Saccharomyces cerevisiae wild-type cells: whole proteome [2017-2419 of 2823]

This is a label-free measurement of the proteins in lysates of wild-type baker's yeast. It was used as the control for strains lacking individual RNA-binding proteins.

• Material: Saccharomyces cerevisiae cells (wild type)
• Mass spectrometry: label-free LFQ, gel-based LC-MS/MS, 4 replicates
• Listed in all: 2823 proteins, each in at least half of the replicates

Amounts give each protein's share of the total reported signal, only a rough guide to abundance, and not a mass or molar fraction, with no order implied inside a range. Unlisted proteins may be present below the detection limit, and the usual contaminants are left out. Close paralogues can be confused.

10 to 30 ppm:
Gene	Protein id	Protein
ACF4	P47129	Assembly-complementing factor 4
AIF1	P52923	Apoptosis-inducing factor 1
AIM18	P38884	Altered inheritance of mitochondria protein 18, mitochondrial
AIM21	P40563	Altered inheritance of mitochondria protein 21
ARG3	P05150	Ornithine carbamoyltransferase
ASG1	P40467	Activator of stress genes 1
AST1	P35183	Protein AST1
ATG33	Q06485	Autophagy-related protein 33
BAR1	P12630	Barrierpepsin
BEM1	P29366	Bud emergence protein 1
BI4	P03879	Intron-encoded RNA maturase bI4
BNA4	P38169	Kynurenine 3-monooxygenase
BOL1	Q3E793	BolA-like protein 1
BSP1	Q06604	F-actin capping regulator BSP1
BUD17	P53727	Putative pyridoxal kinase BUD17
BUL1	P48524	Ubiquitin ligase-binding protein BUL1
CBK1	P53894	Serine/threonine-protein kinase CBK1
CBP6	P07253	Cytochrome B pre-mRNA-processing protein 6
CCC1	P47818	Protein CCC1
CDC1	P40986	Cell division control protein 1
CDC24	P11433	Cell division control protein 24
CDC34	P14682	Ubiquitin-conjugating enzyme E2-34 kDa
CDC8	P00572	Thymidylate kinase
CDC9	P04819	DNA ligase 1
CGI121	Q03705	EKC/KEOPS complex subunit CGI121
CNE1	P27825	Calnexin homolog
COG5	P53951	Conserved oligomeric Golgi complex subunit 5
COQ1	P18900	Hexaprenyl pyrophosphate synthase, mitochondrial
COQ2	P32378	4-hydroxybenzoate polyprenyltransferase, mitochondrial
COQ8	P27697	Atypical kinase COQ8, mitochondrial
COQ9	Q05779	Ubiquinone biosynthesis protein COQ9, mitochondrial
COX13	P32799	Cytochrome c oxidase subunit 13, mitochondrial
CRH1	P53301	Congo red hypersensitive protein 1
CST26	P38226	2-acyl-1-lysophosphatidylinositol acyltransferase
CTK1	Q03957	CTD kinase subunit alpha
CUE1	P38428	Coupling of ubiquitin conjugation to ER degradation protein 1
CYK3	Q07533	Cytokinesis protein 3
DCR2	Q05924	Phosphatase DCR2
DNF1	P32660	Phospholipid-transporting ATPase DNF1
DPB4	Q04603	DNA polymerase epsilon subunit D
DPP1	Q05521	Diacylglycerol pyrophosphate phosphatase 1
DRN1	P53255	CWF19-like protein DRN1
DRS2	P39524	Phospholipid-transporting ATPase DRS2
EAF1	Q06337	Chromatin modification-related protein EAF1
ECM31	P38122	3-methyl-2-oxobutanoate hydroxymethyltransferase
ELP6	Q04868	Elongator complex protein 6
EMC10	Q12025	Endoplasmic reticulum membrane protein complex subunit 10
ENA1/ENA2/ENA5	P13587	Sodium/potassium exporting P-type ATPase 1
ENT1	Q12518	Epsin-1
ERV29	P53337	ER-derived vesicles protein ERV29
ERV41	Q04651	ER-derived vesicles protein ERV41
FBP26	P32604	Fructose-2,6-bisphosphatase
FCF1	Q05498	rRNA-processing protein FCF1
FCP1	Q03254	RNA polymerase II subunit A C-terminal domain phosphatase
FET5	P43561	Iron transport multicopper oxidase FET5
FIS1	P40515	Mitochondrial fission 1 protein
FMN1	Q03778	Riboflavin kinase
FMP42	Q04991	Protein FMP42
FMS1	P50264	Polyamine oxidase FMS1
FOL3	Q12676	Dihydrofolate synthetase
GAS5	Q08193	1,3-beta-glucanosyltransferase GAS5
GEF1	P37020	Anion/proton exchange transporter GEF1
GLE2	P40066	mRNA export factor GLE2
GPA1	P08539	Guanine nucleotide-binding protein alpha-1 subunit
GYP6	P32806	GTPase-activating protein GYP6
GYP7	P48365	GTPase-activating protein GYP7
HAT2	P39984	Histone acetyltransferase type B subunit 2
HBN1	Q96VH4	Putative nitroreductase HBN1
HRD3	Q05787	ERAD-associated E3 ubiquitin-protein ligase component HRD3
HST2	P53686	NAD-dependent protein deacetylase HST2
IES1	P43579	Ino eighty subunit 1
IES6	P32617	Chromatin-remodeling complex subunit IES6
IMP3	P32899	U3 small nucleolar ribonucleoprotein protein IMP3
IRC21	Q04772	Increased recombination centers protein 21
ITC1	P53125	Imitation switch two complex protein 1
JIP5	Q06214	WD repeat-containing protein JIP5
KSS1	P14681	Mitogen-activated protein kinase KSS1
KTR7	P40504	Probable mannosyltransferase KTR7
LAC1	P28496	Ceramide synthase LAC1
LDB19	Q12502	Protein LDB19
LSM3	P57743	LSM complex subunit LSM3
LSM6	Q06406	LSM complex subunit LSM6
LTV1	P34078	Protein LTV1
MCD4	P36051	GPI ethanolamine phosphate transferase 1
MCT1	Q12283	Malonyl CoA-acyl carrier protein transacylase, mitochondrial
MHP1	P43638	MAP-homologous protein 1
MHR1	Q06630	Large ribosomal subunit protein mL67
MHT1	Q12525	Homocysteine S-methyltransferase 1
MIC26	P50087	MICOS subunit MIC26
MIT1	P40002	Transcriptional regulator MIT1
MKC7	P53379	Aspartic proteinase MKC7
MLF3	P32047	Protein MLF3
MLP2	P40457	Protein MLP2
MNL2	Q12205	Putative endoplasmic reticulum mannosidase MNL2
MOB1	P40484	DBF2 kinase activator protein MOB1
MRPL19	P53875	Large ribosomal subunit protein uL11m
MRPL20	P22354	Large ribosomal subunit protein mL58
MRPL23	Q12487	Large ribosomal subunit protein uL13m
MRPL24	P36525	Large ribosomal subunit protein bL28m
MRPL7	P36519	Large ribosomal subunit protein uL5m
MUK1	Q02866	Protein MUK1
MYO1	P08964	Myosin-1
NBP2	Q12163	NAP1-binding protein 2
NCS2	P53923	Cytoplasmic tRNA 2-thiolation protein 2
NCS6	P53088	Cytoplasmic tRNA 2-thiolation protein 1
NGL2	Q03264	RNA exonuclease NGL2
NMD4	Q12129	Nonsense-mediated decay protein 4
NOP6	Q07623	Nucleolar protein 6
NOP8	Q08287	60S ribosome subunit biogenesis protein NOP8
NUP120	P35729	Nucleoporin NUP120
NUS1	Q12063	Dehydrodolichyl diphosphate synthase complex subunit NUS1
OSW7	P43611	Outer spore wall protein 7
OTU1	P43558	Ubiquitin thioesterase OTU1
OXA1	P39952	Mitochondrial inner membrane protein OXA1
PAM1	P37304	Protein PAM1
PAP2	P53632	Poly(A) RNA polymerase protein 2
PCT1	P13259	Choline-phosphate cytidylyltransferase
PDE2	P06776	3',5'-cyclic-nucleotide phosphodiesterase 2
PGD1	P40356	Mediator of RNA polymerase II transcription subunit 3
PHA2	P32452	Probable prephenate dehydratase
PKC1	P24583	Protein kinase C-like 1
PLP1	Q04004	Phosducin-like protein 1
POM34	Q12445	Nucleoporin POM34
PRP8	P33334	Pre-mRNA-splicing factor 8
PST1	Q12355	Cell wall mannoprotein PST1
PTH2	P34222	Peptidyl-tRNA hydrolase 2
PTP1	P25044	Tyrosine-protein phosphatase 1
QCR6	P00127	Cytochrome b-c1 complex subunit 6, mitochondrial
QCR8	P08525	Cytochrome b-c1 complex subunit 8, mitochondrial
RAM1	P22007	Protein farnesyltransferase subunit beta
RCN2	Q12044	Regulator of calcineurin 2
REG1	Q00816	Resistance to glucose repression protein 1
REX4	Q08237	RNA exonuclease 4
RIB2	Q12362	Bifunctional protein RIB2
RMD9	P53140	RNA-binding protein RMD9, mitochondrial
RNH201	P53942	Ribonuclease H2 subunit A
RPB9	P27999	DNA-directed RNA polymerase II subunit RPB9
RPC17	P47076	DNA-directed RNA polymerase III subunit RPC9
RPN14	P53196	26S proteasome regulatory subunit RPN14
RPO41	P13433	DNA-directed RNA polymerase, mitochondrial
RRP15	Q06511	Ribosomal RNA-processing protein 15
RRP40	Q08285	Exosome complex component RRP40
RSM27	P53305	Small ribosomal subunit protein mS33
RSM7	P47150	Small ribosomal subunit protein uS7m
RTC3	P38804	Restriction of telomere capping protein 3
RTT101	P47050	Cullin-8
RUD3	Q12234	GRIP domain-containing protein RUD3
RUP1	Q12242	UBA domain-containing protein RUP1
RXT2	P38255	Transcriptional regulatory protein RXT2
SAM50	P53969	Sorting assembly machinery 50 kDa subunit
SCO1	P23833	Protein SCO1, mitochondrial
SDT1	P53078	Suppressor of disruption of TFIIS
SEC10	Q06245	Exocyst complex component SEC10
SEC5	P89102	Exocyst complex component SEC5
SEC8	P32855	Exocyst complex component SEC8
SED4	P25365	Putative guanine nucleotide-exchange factor SED4
SEN1	Q00416	Helicase SEN1
SET5	P38890	Histone-lysine N-methyltransferase SET5
SFH1	Q06168	Chromatin structure-remodeling complex subunit SFH1
SHE4	P51534	SWI5-dependent HO expression protein 4
SHQ1	P40486	Protein SHQ1
SKI6	P46948	Exosome complex component SKI6
SKI7	Q08491	Superkiller protein 7
SKN7	P38889	Transcription factor SKN7
SLM4	P38247	Protein SLM4
SMC2	P38989	Structural maintenance of chromosomes protein 2
SMF3	Q12078	Iron transporter SMF3
SNF2	P22082	Transcription regulatory protein SNF2
SNF7	P39929	Vacuolar-sorting protein SNF7
SNP1	Q00916	U1 small nuclear ribonucleoprotein 70 kDa homolog
SOL1	P50278	6-phosphogluconolactonase-like protein 1
SOL4	P53315	6-phosphogluconolactonase 4
SPC3	Q12133	Signal peptidase complex subunit 3
SPT7	P35177	SAGA complex subunit SPT7
SRC1	Q03707	Inner nuclear membrane protein SRC1
STE4	P18851	Guanine nucleotide-binding protein subunit beta
STT4	P37297	Phosphatidylinositol 4-kinase STT4
SUA7	P29055	Transcription initiation factor IIB
SWA2	Q06677	Auxilin-like clathrin uncoating factor SWA2
SWD2	P36104	COMPASS component SWD2
TAF11	Q04226	Transcription initiation factor TFIID subunit 11
TAP42	Q04372	Type 2A phosphatase-associated protein 42
TAT1	P38085	Valine/tyrosine/tryptophan amino-acid permease 1
TFA1	P36100	Transcription initiation factor IIE subunit alpha
TFB2	Q02939	General transcription and DNA repair factor IIH subunit TFB2
TFB3	Q03290	RNA polymerase II transcription factor B subunit 3
THG1	P53215	tRNA(His) guanylyltransferase
TIM23	P32897	Mitochondrial import inner membrane translocase subunit TIM23
TLG2	Q08144	t-SNARE affecting a late Golgi compartment protein 2
TOA2	P32774	Transcription initiation factor IIA subunit 2
TOM22	P49334	Mitochondrial import receptor subunit TOM22
TPK2	P06245	cAMP-dependent protein kinase type 2
TPO3	Q06451	Polyamine transporter 3
TRM9	P49957	tRNA (carboxymethyluridine(34)-5-O)-methyltransferase
TRS120	Q04183	Trafficking protein particle complex II-specific subunit 120
TRS23	Q03784	Trafficking protein particle complex subunit 23
TRS33	Q99394	Trafficking protein particle complex subunit 33
TSC10	P38342	3-ketodihydrosphingosine reductase TSC10
TSR2	Q06672	Pre-rRNA-processing protein TSR2
TY1B-OL	Q12273	Transposon Ty1-OL Gag-Pol polyprotein
UBX2	Q04228	UBX domain-containing protein 2
UBX3	Q12229	UBX domain-containing protein 3
ULS1	Q08562	ATP-dependent helicase ULS1
UTH1	P36135	Probable secreted beta-glucosidase UTH1
UTP30	P36144	Ribosome biogenesis protein UTP30
VAM7	P32912	Vacuolar morphogenesis protein 7
VAR1	P02381	Small ribosomal subunit protein uS3m
VMA22	P38784	Vacuolar ATPase assembly protein VMA22
VPS53	P47061	Vacuolar protein sorting-associated protein 53
VPS68	Q12016	Vacuolar protein sorting-associated protein 68
VRG4	P40107	GDP-mannose transporter 1
VSB1	P53273	Vacuolar basic amino acid transporter VSB1
VTS1	Q08831	RNA-binding protein VTS1
XPT1	P47165	Xanthine phosphoribosyltransferase 1
YAF9	P53930	Protein AF-9 homolog
YBP1	P38315	YAP1-binding protein 1
YBR096W	P38256	Probable thioesterase YBR096W
YCR051W	P25631	Ankyrin repeat-containing protein YCR051W
YDR061W	Q12298	Uncharacterized ABC transporter ATP-binding protein YDR061W
YDR109C	Q04585	D-ribulokinase YDR109C
YFH7	P43591	ATP-dependent kinase YFH7
YGL185C	P53100	Putative 2-hydroxyacid dehydrogenase YGL185C
YGR266W	P53326	Uncharacterized protein YGR266W
YHR045W	P38775	Putative uncharacterized protein YHR045W
YIF1	P53845	Protein transport protein YIF1
YLR126C	Q12288	Putative glutamine amidotransferase YLR126C
YMC2	P38087	Carrier protein YMC2, mitochondrial
YML6	P51998	Large ribosomal subunit protein uL4m
YMR130W	Q04223	Uncharacterized protein YMR130W
YNL115C	P53925	Uncharacterized vacuolar membrane protein YNL115C
YOR111W	Q99210	dTTP/UTP pyrophosphatase
YRA2	P36036	RNA annealing protein YRA2
YSH1	Q06224	Endoribonuclease YSH1
ZIM17	P42844	Mitochondrial protein import protein ZIM17

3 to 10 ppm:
Gene name	Accession	Description
AGP1	P25376	General amino acid permease AGP1
AIM10	P39965	Probable proline--tRNA ligase, mitochondrial
ANR2	P36090	Uncharacterized protein ANR2
APN1	P22936	Apurinic-apyrimidinic endonuclease 1
APT2	P36973	Adenine phosphoribosyltransferase 2
ASM4	Q05166	Nucleoporin ASM4
AUR1	P36107	Inositol phosphorylceramide synthase catalytic subunit AUR1
BET4	Q00618	Geranylgeranyl transferase type-2 subunit alpha
BIO2	P32451	Biotin synthase, mitochondrial
BNA7	Q04066	Kynurenine formamidase
BPT1	P14772	Bile pigment transporter 1
BUD14	P27637	Bud site selection protein 14
BUD16	P39988	Putative pyridoxal kinase BUD16
BUD32	P53323	EKC/KEOPS complex subunit BUD32
BUL2	Q03758	Ubiquitin ligase-binding protein BUL2
BUR2	Q05949	Protein BUR2
CAK1	P43568	Serine/threonine-protein kinase CAK1
CDC36	P06100	General negative regulator of transcription subunit 2
CDD1	Q06549	Cytidine deaminase
CLA4	P48562	Serine/threonine-protein kinase CLA4
CMR1	Q12510	DNA damage-binding protein CMR1
COG7	P53195	Conserved oligomeric Golgi complex subunit 7
COX12	Q01519	Cytochrome c oxidase subunit 12, mitochondrial
CRZ1	P53968	Transcriptional regulator CRZ1
CSC1	Q06538	Calcium permeable stress-gated cation channel 1
CTK2	P46962	CTD kinase subunit beta
CUS1	Q02554	Cold sensitive U2 snRNA suppressor 1
CWC15	Q03772	Pre-mRNA-splicing factor CWC15
CYR1	P08678	Adenylate cyclase
DAD2	P36162	DASH complex subunit DAD2
DIC1	Q06143	Mitochondrial dicarboxylate transporter
DOS2	P54858	Protein DOS2
DPB2	P24482	DNA polymerase epsilon subunit B
DUG3	P53871	Probable glutamine amidotransferase DUG3
ECM21	P38167	Protein ECM21
EDC1	P53080	Enhancer of mRNA-decapping protein 1
EFM2	P38347	Protein-lysine N-methyltransferase EFM2
ELO1	P39540	Fatty acid elongase 1
ERJ5	P43613	ER-localized J domain-containing protein 5
ERV1	P27882	Mitochondrial FAD-linked sulfhydryl oxidase ERV1
ERV2	Q12284	FAD-linked sulfhydryl oxidase ERV2
FAF1	P40546	Protein FAF1
FAR8	Q05040	Factor arrest protein 8
FHL1	P39521	Pre-rRNA-processing protein FHL1
FKH1	P40466	Fork head protein homolog 1
FMP10	P40098	Uncharacterized mitochondrial membrane protein FMP10
FSH2	Q05015	Family of serine hydrolases 2
GCG1	P32656	Glutathione-specific gamma-glutamylcyclotransferase
GCN5	Q03330	Histone acetyltransferase GCN5
GEA1	P47102	ARF guanine-nucleotide exchange factor 1
GFD1	Q04839	mRNA transport factor GFD1
GLE1	Q12315	mRNA export factor GLE1
GND2	P53319	6-phosphogluconate dehydrogenase, decarboxylating 2
GRX6	Q12438	Monothiol glutaredoxin-6
GTR2	P53290	GTP-binding protein GTR2
GYP5	Q12344	GTPase-activating protein GYP5
HCS1	P34243	DNA polymerase alpha-associated DNA helicase A
HLJ1	P48353	Protein HLJ1
HSH155	P49955	U2 snRNP component HSH155
HSL7	P38274	Protein arginine N-methyltransferase HSL7
HSP150	P32478	Cell wall mannoprotein HSP150
HSU1	Q12198	Homocysteine/cysteine synthase
ICP55	P40051	Intermediate cleaving peptidase 55
IES2	P40154	Ino eighty subunit 2
IGO1	P53897	mRNA stability protein IGO1
IMG2	P25642	Large ribosomal subunit protein mL49
IST1	P53843	Vacuolar protein sorting-associated protein IST1
ISW2	Q08773	ISWI chromatin-remodeling complex ATPase ISW2
IVY1	Q04934	Protein IVY1
JAC1	P53193	J-type co-chaperone JAC1, mitochondrial
KEL3	Q08979	Kelch repeat-containing protein 3
KEX2	P13134	Kexin
KIN1	P13185	Serine/threonine protein kinase KIN1
KSP1	P38691	Serine/threonine-protein kinase KSP1
LDH1	P38139	Lipid droplet hydrolase 1
LEM3	P42838	Phospholipid-transporting ATPase accessory subunit LEM3
LEO1	P38439	RNA polymerase-associated protein LEO1
LIP5	P32875	Lipoyl synthase, mitochondrial
LSM8	P47093	LSM2-LSM8 complex subunit LSM8
MAK3	Q03503	N-alpha-acetyltransferase 30
MAM3	Q12296	Protein MAM3
MCM7	P38132	DNA replication licensing factor MCM7
MDV1	P47025	Mitochondrial division protein 1
MET13	P53128	Methylenetetrahydrofolate reductase 2
MPD1	Q12404	Protein disulfide-isomerase MPD1
MRPL11	P36521	Large ribosomal subunit protein uL10m
MRPL15	P36523	Large ribosomal subunit protein mL57
MRPL6	P32904	Large ribosomal subunit protein uL6m
MRPS28	P21771	Small ribosomal subunit protein uS15m
MUD2	P36084	Splicing factor MUD2
NEO1	P40527	Phospholipid-transporting ATPase NEO1
NNF2	P53253	Protein NNF2
NRP1	P32770	Putative RNA-binding protein involved in heterochromatin assembly
NST1	P53935	Stress response protein NST1
NTE1	Q04958	Lysophospholipase NTE1
NUP42	P49686	Nucleoporin NUP42
NVJ1	P38881	Nucleus-vacuole junction protein 1
PAH1	P32567	Phosphatidic acid phosphohydrolase 1
PBP2	P38151	PAB1-binding protein 2
PDR12	Q02785	ATP-dependent permease PDR12
PET123	P17558	Small ribosomal subunit protein mS26
PHO4	P07270	Phosphate system positive regulatory protein PHO4
PIH1	P38768	Protein interacting with Hsp90 1
POL12	P38121	DNA polymerase alpha subunit B
PPM1	Q04081	Leucine carboxyl methyltransferase 1
PPZ1	P26570	Serine/threonine-protein phosphatase PP-Z1
PRP21	P32524	Pre-mRNA-splicing factor PRP21
PRP40	P33203	Pre-mRNA-processing protein PRP40
PSK1	P31374	Serine/threonine-protein kinase PSK1
PSK2	Q08217	Serine/threonine-protein kinase PSK2
RDS3	Q06835	Pre-mRNA-splicing factor RDS3
REF2	P42073	RNA end formation protein 2
RIT1	P23796	tRNA A64-2'-O-ribosylphosphate transferase
RPH1	P39956	DNA damage-responsive transcriptional repressor RPH1
RPL15B	P54780	Large ribosomal subunit protein eL15B
RQT4	P36119	RQC trigger complex subunit RQT4
RRF1	P38771	Ribosome-recycling factor, mitochondrial
RSC1	P53236	Chromatin structure-remodeling complex subunit RSC1
RSM18	P40033	Small ribosomal subunit protein bS18m
RTC5	Q12108	Restriction of telomere capping protein 5
RTT102	P53330	Regulator of Ty1 transposition protein 102
SAM3	Q08986	S-adenosylmethionine permease SAM3
SCJ1	P25303	DnaJ-related protein SCJ1
SDH3	P33421	Succinate dehydrogenase [ubiquinone] cytochrome b subunit, mitochondrial
SEC22	P22214	Protein transport protein SEC22
SEC3	P33332	Exocyst complex component SEC3
SGF73	P53165	SAGA complex subunit SGF73
SGM1	P47166	Protein SGM1
SIR2	P06700	NAD-dependent histone deacetylase SIR2
SLH1	P53327	RQC trigger complex helicase SLH1
SMD3	P43321	Small nuclear ribonucleoprotein Sm D3
SMY1	P32364	Kinesin-related protein SMY1
SNX3	Q08826	Sorting nexin-3
SPB4	P25808	ATP-dependent rRNA helicase SPB4
SPC19	Q03954	DASH complex subunit SPC19
SPT4	P32914	Transcription elongation factor SPT4
SPT8	P38915	SAGA complex subunit SPT8
SRB6	P32570	Mediator of RNA polymerase II transcription subunit 22
SRO7	Q12038	Lethal(2) giant larvae protein homolog SRO7
SWP82	P43554	SWI/SNF global transcription activator complex subunit SWP82
SYF2	P53277	Pre-mRNA-splicing factor SYF2
SYG1	P40528	Protein SYG1
TAF1	P46677	Transcription initiation factor TFIID subunit 1
TDA1	Q03533	Serine/threonine-protein kinase TDA1
TFB6	Q08816	General transcription and DNA repair factor IIH subunit TFB6
TFC7	Q12415	Transcription factor tau 55 kDa subunit
TGL3	P40308	Triacylglycerol lipase 3
TGL4	P36165	Triacylglycerol lipase 4
THI7	Q05998	Thiamine transporter
TIP41	Q12199	Type 2A phosphatase activator TIP41
TMN2	Q04562	Transmembrane 9 superfamily member 2
TMN3	P40071	Transmembrane 9 superfamily member 3
TMT1	P32643	Trans-aconitate 3-methyltransferase
TRS31	Q03337	Trafficking protein particle complex subunit 31
URK1	P27515	Uridine kinase
VAC14	Q06708	Vacuole morphology and inheritance protein 14
VID22	Q05934	Vacuolar import and degradation protein 22
VID30	P53076	GID complex subunit 1
VPS9	P54787	Vacuolar protein sorting-associated protein 9
WHI4	Q07655	Protein WHI4
YBR220C	P38318	Uncharacterized membrane protein YBR220C
YDR391C	Q04170	Uncharacterized protein YDR391C
YGL082W	P53155	Uncharacterized protein YGL082W
YGL159W	P53110	Uncharacterized protein YGL159W
YLL032C	Q07834	KH domain-containing protein YLL032C
YML119W	Q03208	Uncharacterized protein YML119W
YNL035C	P53962	Uncharacterized WD repeat-containing protein YNL035C
YNR034W-A	Q3E841	Uncharacterized protein YNR034W-A
YPT10	P38146	GTP-binding protein YPT10